pcaJ – 3-oxoadipate CoA-transferase subunit B in Pseudomonas putida

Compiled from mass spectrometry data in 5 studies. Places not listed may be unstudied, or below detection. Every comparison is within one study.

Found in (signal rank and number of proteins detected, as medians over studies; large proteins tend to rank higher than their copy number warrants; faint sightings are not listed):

* cultured cells; #1300 of 2100 (4 studies, 310 to 2600)

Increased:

* Pseudomonas putida KT2440 cells in early exponential growth | 30 mM NaF vs no NaF in PP_3125 deletion | 2.9x (n=3)
* Pseudomonas putida KT2440 cells in early exponential growth | 0.2 mM NaF vs no NaF in crcB deletion | 5.7x (n=3)